== GTP-binding protein era-like (I79_019624), Cricetulus griseus [G3I7X3] ==

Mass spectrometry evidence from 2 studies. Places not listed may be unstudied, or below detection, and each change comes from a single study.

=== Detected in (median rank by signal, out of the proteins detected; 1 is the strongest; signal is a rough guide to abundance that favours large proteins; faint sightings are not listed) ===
* CHO-K1GS cells  rank 2300 of 4700 (1 study)
* CHO-K1 cells  rank 3100 of 5000 (2 studies, 3100 to 3200)

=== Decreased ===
* non-antibody-producing CHO-K1GS cells grown in shake-flask culture; stationary phase (168 h) vs exponential growth phase (96 h): 2-fold (n=4)